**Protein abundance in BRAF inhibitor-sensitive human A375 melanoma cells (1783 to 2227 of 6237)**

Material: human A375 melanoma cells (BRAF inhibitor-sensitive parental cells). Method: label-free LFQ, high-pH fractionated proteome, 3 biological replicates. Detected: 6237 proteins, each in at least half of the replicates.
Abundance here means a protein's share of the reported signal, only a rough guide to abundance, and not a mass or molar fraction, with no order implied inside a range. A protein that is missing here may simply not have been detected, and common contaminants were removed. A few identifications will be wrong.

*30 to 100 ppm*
AACS – Acetoacetyl-CoA synthetase
AARSD1 – Alanyl-tRNA editing protein Aarsd1
ABRACL – Costars family protein ABRACL
ACADM – Medium-chain specific acyl-CoA dehydrogenase, mitochondrial
ADISSP – Adipose-secreted signaling protein
ADPRS – ADP-ribosylhydrolase ARH3
AFG2A – ATPase family gene 2 protein homolog A
AFG3L2 – Mitochondrial inner membrane m-AAA protease component AFG3L2
AGL – Glycogen debranching enzyme
AK1 – Adenylate kinase isoenzyme 1
AK4 – Adenylate kinase 4, mitochondrial
ALDH16A1 – Aldehyde dehydrogenase family 16 member A1
ALDH3A2 – Aldehyde dehydrogenase family 3 member A2
ANAPC5 – Anaphase-promoting complex subunit 5
ANLN – Anillin
APPL1 – DCC-interacting protein 13-alpha
ARFGAP2 – ADP-ribosylation factor GTPase-activating protein 2
ARFGEF2 – Brefeldin A-inhibited guanine nucleotide-exchange protein 2
ARHGEF7 – Rho guanine nucleotide exchange factor 7
ARL2 – ADP-ribosylation factor-like protein 2
ASH2L – Set1/Ash2 histone methyltransferase complex subunit ASH2
ATF7IP – Activating transcription factor 7-interacting protein 1
ATL3 – Atlastin-3
ATP1B1 – Sodium/potassium-transporting ATPase subunit beta-1
ATR – Serine/threonine-protein kinase ATR
BABAM2 – BRISC and BRCA1-A complex member 2
BCAR3 – Breast cancer anti-estrogen resistance protein 3
BLVRB – Flavin reductase (NADPH)
BROX – BRO1 domain-containing protein BROX
C11orf68 – UPF0696 protein C11orf68
C9orf78 – Splicing factor C9orf78
CAMK4 – Calcium/calmodulin-dependent protein kinase type IV
CASP3 – Caspase-3
CBL – E3 ubiquitin-protein ligase CBL
CBR3 – Carbonyl reductase [NADPH] 3
CD2AP – CD2-associated protein
CD2BP2 – CD2 antigen cytoplasmic tail-binding protein 2
CDC20 – Cell division cycle protein 20 homolog
CDK5 – Cyclin-dependent kinase 5
CEP95 – Centrosomal protein of 95 kDa
CHCHD2/CHCHD2P9 – Coiled-coil-helix-coiled-coil-helix domain-containing protein 2
CHP1 – Calcineurin B homologous protein 1
CHPF – Chondroitin sulfate synthase 2
CHTOP – Chromatin target of PRMT1 protein
CIAO1 – Probable cytosolic iron-sulfur protein assembly protein CIAO1
CIAPIN1 – Anamorsin
CIP2A – Protein CIP2A
CIRBP – Cold-inducible RNA-binding protein
CIT – Citron Rho-interacting kinase
CITED4 – Cbp/p300-interacting transactivator 4
CKS2 – Cyclin-dependent kinases regulatory subunit 2
CLIP1 – CAP-Gly domain-containing linker protein 1
CLPP – ATP-dependent Clp protease proteolytic subunit, mitochondrial
CLTA – Clathrin light chain A
CMBL – Carboxymethylenebutenolidase homolog
COX7A2 – Cytochrome c oxidase subunit 7A2, mitochondrial
CPD – Carboxypeptidase D
CRK – Adapter molecule crk
CRKL – Crk-like protein
CTNNA2 – Catenin alpha-2
CTSA – Lysosomal protective protein
CTSL – Procathepsin L
CWC15 – Spliceosome-associated protein CWC15 homolog
CYB5B – Cytochrome b5 type B
DBR1 – Lariat debranching enzyme
DCAF1 – DDB1- and CUL4-associated factor 1
DCP1A – mRNA-decapping enzyme 1A
DCTD – Deoxycytidylate deaminase
DCTPP1 – dCTP pyrophosphatase 1
DCUN1D5 – DCN1-like protein 5
DDX50 – ATP-dependent RNA helicase DDX50
DHODH – Dihydroorotate dehydrogenase (quinone), mitochondrial
DHX29 – ATP-dependent RNA helicase DHX29
DHX37 – Probable ATP-dependent RNA helicase DHX37
DHX38 – Pre-mRNA-splicing factor ATP-dependent RNA helicase PRP16
DIABLO – Diablo IAP-binding mitochondrial protein
DIP2B – Disco-interacting protein 2 homolog B
DIS3L2 – DIS3-like exonuclease 2
DNAJA3 – DnaJ homolog subfamily A member 3, mitochondrial
DNAJB6 – DnaJ homolog subfamily B member 6
DNAJC11 – DnaJ homolog subfamily C member 11
DNAJC2 – DnaJ homolog subfamily C member 2
DNAJC3 – DnaJ homolog subfamily C member 3
DNTTIP2 – Deoxynucleotidyltransferase terminal-interacting protein 2
DRAP1 – Dr1-associated corepressor
DTD1 – D-aminoacyl-tRNA deacylase 1
DYNC1I2 – Cytoplasmic dynein 1 intermediate chain 2
EED – Polycomb protein EED
EFL1 – Elongation factor-like GTPase 1
EIF2B4 – Translation initiation factor eIF2B subunit delta
EIF2B5 – Translation initiation factor eIF2B subunit epsilon
EIF4E2 – Eukaryotic translation initiation factor 4E type 2
EIF4G3 – Eukaryotic translation initiation factor 4 gamma 3
ENOPH1 – Enolase-phosphatase E1
ENSP00000350297_p.I721V
ENSP00000355568_p.S78P
ENSP00000442365_p.M180V
ENY2 – Transcription and mRNA export factor ENY2
EPS15 – Epidermal growth factor receptor substrate 15
ERGIC1 – Endoplasmic reticulum-Golgi intermediate compartment protein 1
ERLEC1 – Endoplasmic reticulum lectin 1
EXOSC2 – Exosome complex component RRP4
EXOSC3 – Exosome complex component RRP40
EXOSC5 – Exosome complex component RRP46
EXOSC7 – Exosome complex component RRP42
EXOSC8 – Exosome complex component RRP43
FAM136A – Protein FAM136A
FBLN1 – Fibulin-1
FHOD1 – FH1/FH2 domain-containing protein 1
FIS1 – Mitochondrial fission 1 protein
FRG1 – Protein FRG1
GATD3 – Glutamine amidotransferase-like class 1 domain-containing protein 3, mitochondrial
GIPC1 – PDZ domain-containing protein GIPC1
GIT1 – ARF GTPase-activating protein GIT1
GLB1 – Beta-galactosidase
GLYR1 – Cytokine-like nuclear factor N-PAC
GNL1 – Guanine nucleotide-binding protein-like 1
GOLGA3 – Golgin subfamily A member 3
GPKOW – G-patch domain and KOW motifs-containing protein
GTF3C1 – General transcription factor 3C polypeptide 1
GTF3C4 – General transcription factor 3C polypeptide 4
GTF3C5 – General transcription factor 3C polypeptide 5
GUK1 – Guanylate kinase
GYG1 – Glycogenin-1
H1-5 – Histone H1.5
HCCS – Holocytochrome c-type synthase
HDGFL2 – Hepatoma-derived growth factor-related protein 2
HECTD1 – E3 ubiquitin-protein ligase HECTD1
HEXA – Beta-hexosaminidase subunit alpha
HINT2 – Adenosine 5'-monophosphoramidase HINT2
HMGN3 – High mobility group nucleosome-binding domain-containing protein 3
HMOX2 – Heme oxygenase 2
HNRNPLL – Heterogeneous nuclear ribonucleoprotein L-like
HP1BP3 – Heterochromatin protein 1-binding protein 3
IFI16 – Gamma-interferon-inducible protein 16
IFT25 – Intraflagellar transport protein 25 homolog
IKBIP – Inhibitor of nuclear factor kappa-B kinase-interacting protein
IPO11 – Importin-11
IPO8 – Importin-8
ITGB4 – Integrin beta-4
IVD – Isovaleryl-CoA dehydrogenase, mitochondrial
JPT2 – Jupiter microtubule associated homolog 2
KDM1A – Lysine-specific histone demethylase 1A
KIF2C – Kinesin-like protein KIF2C
KIF4A – Chromosome-associated kinesin KIF4A
KRR1 – KRR1 small subunit processome component homolog
KTN1 – Kinectin
LAMP2 – Lysosome-associated membrane glycoprotein 2
LIN7C – Protein lin-7 homolog C
LLPH – Protein LLP homolog
LPXN – Leupaxin
LRPAP1 – Alpha-2-macroglobulin receptor-associated protein
LRRC40 – Leucine-rich repeat-containing protein 40
LRWD1 – Leucine-rich repeat and WD repeat-containing protein 1
LSM3 – U6 snRNA-associated Sm-like protein LSm3
LSM5 – U6 snRNA-associated Sm-like protein LSm5
LSM6 – U6 snRNA-associated Sm-like protein LSm6
LZIC – Protein LZIC
M6PR – Cation-dependent mannose-6-phosphate receptor
MAK16 – Protein MAK16 homolog
MAP1LC3B/MAP1LC3B2 – Microtubule-associated protein 1 light chain 3 beta
MAP2K3 – Dual specificity mitogen-activated protein kinase kinase 3
MAPK14 – Mitogen-activated protein kinase 14
MED15 – Mediator of RNA polymerase II transcription subunit 15
MED29 – Mediator of RNA polymerase II transcription subunit 29
MEMO1 – Protein MEMO1
MESD – LRP chaperone MESD
MOGS – Mannosyl-oligosaccharide glucosidase
MPDZ – Multiple PDZ domain protein
MPRIP – Myosin phosphatase Rho-interacting protein
MRE11 – Double-strand break repair protein MRE11
MRPL1 – Large ribosomal subunit protein uL1m
MRPL15 – Large ribosomal subunit protein uL15m
MRPL3 – Large ribosomal subunit protein uL3m
MRPL4 – Large ribosomal subunit protein uL4m
MRPL44 – Large ribosomal subunit protein mL44
MRPS17 – Small ribosomal subunit protein uS17m
MRPS2 – Small ribosomal subunit protein uS2m
MTHFD1L – Monofunctional C1-tetrahydrofolate synthase, mitochondrial
MTR – Methionine synthase
MYO18A – Unconventional myosin-XVIIIa
MYO5A – Unconventional myosin-Va
MYO6 – Unconventional myosin-VI
NAGK – N-acetyl-D-glucosamine kinase
NAPG – Gamma-soluble NSF attachment protein
NCAPH – Condensin complex subunit 2
NCDN – Neurochondrin
NDC80 – Kinetochore protein NDC80 homolog
NDUFA4 – Cytochrome c oxidase subunit NDUFA4
NDUFA8 – NADH dehydrogenase [ubiquinone] 1 alpha subcomplex subunit 8
NDUFV1 – NADH dehydrogenase [ubiquinone] flavoprotein 1, mitochondrial
NGDN – Neuroguidin
NHERF2 – Na(+)/H(+) exchange regulatory cofactor NHE-RF2
NHP2 – H/ACA ribonucleoprotein complex subunit 2
NIF3L1 – NIF3-like protein 1
NOSIP – Nitric oxide synthase-interacting protein
NUDCD3 – NudC domain-containing protein 3
NUP62 – Nuclear pore glycoprotein p62
NUP85 – Nuclear pore complex protein Nup85
NUP88 – Nuclear pore complex protein Nup88
OAS3 – 2'-5'-oligoadenylate synthase 3
OCIAD1 – OCIA domain-containing protein 1
OGFOD1 – Prolyl 3-hydroxylase OGFOD1
OPA1 – Dynamin-like GTPase OPA1, mitochondrial
OSBPL11 – Oxysterol-binding protein-related protein 11
OVCA2 – Esterase OVCA2
OXCT1 – Succinyl-CoA:3-ketoacid coenzyme A transferase 1, mitochondrial
PACSIN2 – Protein kinase C and casein kinase substrate in neurons protein 2
PAK1IP1 – p21-activated protein kinase-interacting protein 1
PALS2 – Protein PALS2
PAPSS2 – Bifunctional 3'-phosphoadenosine 5'-phosphosulfate synthase 2
PCM1 – Pericentriolar material 1 protein
PDAP1 – 28 kDa heat- and acid-stable phosphoprotein
PDCL3 – Phosducin-like protein 3
PDPR – Pyruvate dehydrogenase phosphatase regulatory subunit, mitochondrial
PEF1 – Peflin
PFDN1 – Prefoldin subunit 1
PGM3 – Phosphoacetylglucosamine mutase
PHC2 – Polyhomeotic-like protein 2
PIH1D1 – PIH1 domain-containing protein 1
PIK3R4 – Phosphoinositide 3-kinase regulatory subunit 4
PIP4K2C – Phosphatidylinositol 5-phosphate 4-kinase type-2 gamma
PKN2 – Serine/threonine-protein kinase N2
PKNOX1/PKNOX2 – Homeobox protein PKNOX1
PLK1 – Serine/threonine-protein kinase PLK1
PLS1 – Plastin-1
PMVK – Phosphomevalonate kinase
PNO1 – RNA-binding protein PNO1
POGLUT2 – Protein O-glucosyltransferase 2
POGZ – Pogo transposable element with ZNF domain
POLD2 – DNA polymerase delta subunit 2
POLDIP3 – Polymerase delta-interacting protein 3
POLR2E – DNA-directed RNA polymerases I, II, and III subunit RPABC1
POLR2H – DNA-directed RNA polymerases I, II, and III subunit RPABC3
POLR2L – DNA-directed RNA polymerases I, II, and III subunit RPABC5
PON2 – Serum paraoxonase/arylesterase 2
POP1 – Ribonucleases P/MRP protein subunit POP1
PPIE – Peptidyl-prolyl cis-trans isomerase E
PPP1R10 – Serine/threonine-protein phosphatase 1 regulatory subunit 10
PPP1R14B – Protein phosphatase 1 regulatory subunit 14B
PPP2R5D – Serine/threonine-protein phosphatase 2A 56 kDa regulatory subunit delta isoform
PPWD1 – Peptidylprolyl isomerase domain and WD repeat-containing protein 1
PRCP – Lysosomal Pro-X carboxypeptidase
PRIM1 – DNA primase small subunit
PRKAA1 – 5'-AMP-activated protein kinase catalytic subunit alpha-1
PRKCD – Protein kinase C delta type
PRKRA – Interferon-inducible double-stranded RNA-dependent protein kinase activator A
PSMD9 – 26S proteasome non-ATPase regulatory subunit 9
PSMG2 – Proteasome assembly chaperone 2
PSPH – Phosphoserine phosphatase
PTGFRN – Prostaglandin F2 receptor negative regulator
PXN – Paxillin
PYCR3 – Pyrroline-5-carboxylate reductase 3
QKI – KH domain-containing RNA-binding protein QKI
QRICH1 – Transcriptional regulator QRICH1
QTRT2 – Queuine tRNA-ribosyltransferase accessory subunit 2
RAB13 – Ras-related protein Rab-13
RAB3GAP1 – Rab3 GTPase-activating protein catalytic subunit
RAP2C – Ras-related protein Rap-2c
RASA1 – Ras GTPase-activating protein 1
RBM15 – RNA-binding protein 15
RBM22 – Pre-mRNA-splicing factor RBM22
RBM27 – RNA-binding protein 27
RBPJ – Recombining binding protein suppressor of hairless
RHEB – GTP-binding protein Rheb
RIOX2 – Ribosomal oxygenase 2
RMDN1 – Regulator of microtubule dynamics protein 1
RNF40 – E3 ubiquitin-protein ligase BRE1B
RPE – Ribulose-phosphate 3-epimerase
RPIA – Ribose-5-phosphate isomerase
RPL36A – Large ribosomal subunit protein eL42
RRP7A – Ribosomal RNA-processing protein 7 homolog A
RRP9 – U3 small nucleolar RNA-interacting protein 2
RTCA – RNA 3'-terminal phosphate cyclase
RTF1 – RNA polymerase-associated protein RTF1 homolog
SAFB2 – Scaffold attachment factor B2
SCYL2 – SCY1-like protein 2
SEC16A – Protein transport protein Sec16A
SEC24B – Protein transport protein Sec24B
SEC24D – Protein transport protein Sec24D
SEC61G – Protein transport protein Sec61 subunit gamma
SEPTIN10 – Septin-10
SF3B6 – Splicing factor 3B subunit 6
SIN3A – Paired amphipathic helix protein Sin3a
SLC25A22 – Mitochondrial glutamate carrier 1
SLC25A4 – ADP/ATP translocase 1
SLC7A5 – Large neutral amino acids transporter small subunit 1
SMARCE1 – SWI/SNF-related matrix-associated actin-dependent regulator of chromatin subfamily E member 1
SMCHD1 – Structural maintenance of chromosomes flexible hinge domain-containing protein 1
SNTB2 – Beta-2-syntrophin
SORBS2 – Sorbin and SH3 domain-containing protein 2
SOX10 – Transcription factor SOX-10
SPCS3 – Signal peptidase complex subunit 3
SRPRB – Signal recognition particle receptor subunit beta
SRRM1 – Serine/arginine repetitive matrix protein 1
STAG1 – Cohesin subunit SA-1
STK10 – Serine/threonine-protein kinase 10
STK3 – Serine/threonine-protein kinase 3
SUPV3L1 – ATP-dependent RNA helicase SUPV3L1, mitochondrial
TATDN1 – Deoxyribonuclease TATDN1
TBC1D15 – TBC1 domain family member 15
TBCB – Tubulin-folding cofactor B
TERF2IP – Telomeric repeat-binding factor 2-interacting protein 1
TES – Testin
THADA – tRNA (32-2'-O)-methyltransferase regulator THADA
THOC1 – THO complex subunit 1
THOC2 – THO complex subunit 2
THOC5 – THO complex subunit 5
THOC6 – THO complex subunit 6
TIGAR – Fructose-2,6-bisphosphatase TIGAR
TIMM50 – Mitochondrial import inner membrane translocase subunit TIM50
TM9SF2 – Transmembrane 9 superfamily member 2
TOP2B – DNA topoisomerase 2-beta
TOR1A – Torsin-1A
TP53I3 – Quinone oxidoreductase PIG3
TPX2 – Targeting protein for Xklp2
TRAPPC4 – Trafficking protein particle complex subunit 4
TRIP12 – E3 ubiquitin-protein ligase TRIP12
TRIR – Telomerase RNA component interacting RNase
TRRAP – Transformation/transcription domain-associated protein
TSG101 – Tumor susceptibility gene 101 protein
TUBGCP3 – Gamma-tubulin complex component 3
UBA5 – Ubiquitin-like modifier-activating enzyme 5
UBAP2 – Ubiquitin-associated protein 2
UBASH3B – Ubiquitin-associated and SH3 domain-containing protein B
UBE2O – (E3-independent) E2 ubiquitin-conjugating enzyme
UBE3C – Ubiquitin-protein ligase E3C
UBFD1 – Ubiquitin domain-containing protein UBFD1
UBQLN2 – Ubiquilin-2
UBQLN4 – Ubiquilin-4
UCHL3 – Ubiquitin carboxyl-terminal hydrolase isozyme L3
UQCRB – Cytochrome b-c1 complex subunit 7
UQCRQ – Cytochrome b-c1 complex subunit 8
URM1 – Ubiquitin-related modifier 1
USP19 – Ubiquitin carboxyl-terminal hydrolase 19
USP24 – Ubiquitin carboxyl-terminal hydrolase 24
UTP20 – Small subunit processome component 20 homolog
UTP25 – U3 small nucleolar RNA-associated protein 25 homolog
VAPA – Vesicle-associated membrane protein-associated protein A
VCPIP1 – Deubiquitinating protein VCPIP1
VPS28 – Vacuolar protein sorting-associated protein 28 homolog
VRK1 – Serine/threonine-protein kinase VRK1
WAPL – Wings apart-like protein homolog
WDR11 – WD repeat-containing protein 11
WDR18 – WD repeat-containing protein 18
WDR48 – WD repeat-containing protein 48
WTAP – Pre-mRNA-splicing regulator WTAP
XAB2 – Pre-mRNA-splicing factor SYF1
YRDC – Threonylcarbamoyl-AMP synthase
ZC3H15 – Zinc finger CCCH domain-containing protein 15
ZC3H4 – Zinc finger CCCH domain-containing protein 4
ZNF622 – Cytoplasmic 60S subunit biogenesis factor ZNF622

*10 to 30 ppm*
AAR2 – Protein AAR2 homolog
AFAP1 – Actin filament-associated protein 1
AKR1C2 – Aldo-keto reductase family 1 member C2
ALDH1B1 – Aldehyde dehydrogenase X, mitochondrial
ARL1 – ADP-ribosylation factor-like protein 1
ATP5MK – ATP synthase F(0) complex subunit k, mitochondrial
ATP6V0D1 – V-type proton ATPase subunit d 1
BAZ2A – Bromodomain adjacent to zinc finger domain protein 2A
BIRC6 – Dual E2 ubiquitin-conjugating enzyme/E3 ubiquitin-protein ligase BIRC6
CAPN7 – Calpain-7
CISD2 – CDGSH iron-sulfur domain-containing protein 2
CMAS – N-acylneuraminate cytidylyltransferase
CPSF2 – Cleavage and polyadenylation specificity factor subunit 2
DDX41 – Probable ATP-dependent RNA helicase DDX41
DNMBP – Dynamin-binding protein
DOCK5 – Dedicator of cytokinesis protein 5
ECE1 – Endothelin-converting enzyme 1
EHD3 – EH domain-containing protein 3
ENSP00000492220_p.E256D
FADD – FAS-associated death domain protein
FANCI – Fanconi anemia group I protein
FASTKD2 – FAST kinase domain-containing protein 2, mitochondrial
FBXL18 – F-box/LRR-repeat protein 18
FERMT2 – Fermitin family homolog 2
FKBP8 – Peptidyl-prolyl cis-trans isomerase FKBP8
GLG1 – Golgi apparatus protein 1
GNPDA2 – Glucosamine-6-phosphate deaminase 2
GPX1 – Glutathione peroxidase 1
IRF2BP1 – Interferon regulatory factor 2-binding protein 1
KIF2A – Kinesin-like protein KIF2A
KNTC1 – Kinetochore-associated protein 1
KPNA3 – Importin subunit alpha-4
LRP1 – Prolow-density lipoprotein receptor-related protein 1
MAP2K2 – Dual specificity mitogen-activated protein kinase kinase 2
MAVS – Mitochondrial antiviral-signaling protein
MELTF – Melanotransferrin
MOB1A – MOB kinase activator 1A
MRPL39 – Large ribosomal subunit protein mL39
MRPL45 – Large ribosomal subunit protein mL45
MRPL49 – Large ribosomal subunit protein mL49
MRPS25 – Small ribosomal subunit protein mS25
MTOR – Serine/threonine-protein kinase mTOR
NCLN – BOS complex subunit NCLN
NOP16 – Nucleolar protein 16
NT5C2 – Cytosolic purine 5'-nucleotidase
NUBP1 – Cytosolic Fe-S cluster assembly factor NUBP1
NUDT2 – Bis(5'-nucleosyl)-tetraphosphatase [asymmetrical]
NUP43 – Nucleoporin Nup43
NUP58 – Nucleoporin p58/p45
OBSL1 – Obscurin-like protein 1
PAGE2/PAGE2B – P antigen family member 2
PATL1 – Protein PAT1 homolog 1
PCID2 – PCI domain-containing protein 2
PELO – Protein pelota homolog
PGP – Glycerol-3-phosphate phosphatase
PHB1 – Prohibitin 1
PHPT1 – 14 kDa phosphohistidine phosphatase
POLR1A – DNA-directed RNA polymerase I subunit RPA1
POLR2C – DNA-directed RNA polymerase II subunit RPB3
PPIL1 – Peptidyl-prolyl cis-trans isomerase-like 1
PQBP1 – Polyglutamine-binding protein 1
PRIM2 – DNA primase large subunit
PRPF38A – Pre-mRNA-splicing factor 38A
PTRH2 – Peptidyl-tRNA hydrolase 2, mitochondrial
RAB21 – Ras-related protein Rab-21
RAPH1 – Ras association (RalGDS/AF-6) and pleckstrin homology domains 1
REXO2 – Oligoribonuclease, mitochondrial
RHOT2 – Mitochondrial Rho GTPase 2
RIN1 – Ras and Rab interactor 1
RNMT – mRNA cap guanine-N(7) methyltransferase
SAP18 – Histone deacetylase complex subunit SAP18
SCAMP1 – Secretory carrier-associated membrane protein 1
SCARB2 – Lysosome membrane protein 2
SCYL1 – N-terminal kinase-like protein
SHC1 – SHC-transforming protein 1
SMARCB1 – SWI/SNF-related matrix-associated actin-dependent regulator of chromatin subfamily B member 1
SPR – Sepiapterin reductase
SRA1 – Steroid receptor RNA activator 1
SRGAP2 – SLIT-ROBO Rho GTPase-activating protein 2
STAMBP – STAM-binding protein
SUCLA2 – Succinate--CoA ligase [ADP-forming] subunit beta, mitochondrial
SYNJ2BP – Synaptojanin-2-binding protein
TECR – Very-long-chain enoyl-CoA reductase
THYN1 – Thymocyte nuclear protein 1
TIMM8A – Mitochondrial import inner membrane translocase subunit Tim8 A
TNRC18 – Trinucleotide repeat-containing gene 18 protein
TPM1 – Tropomyosin alpha-1 chain
TRIP6 – Thyroid receptor-interacting protein 6
TRMT61A – tRNA (adenine(58)-N(1))-methyltransferase catalytic subunit TRMT61A
TSEN34 – tRNA-splicing endonuclease subunit Sen34
TXLNG – Gamma-taxilin
WDR70 – WD repeat-containing protein 70
ZHX1 – Zinc fingers and homeoboxes protein 1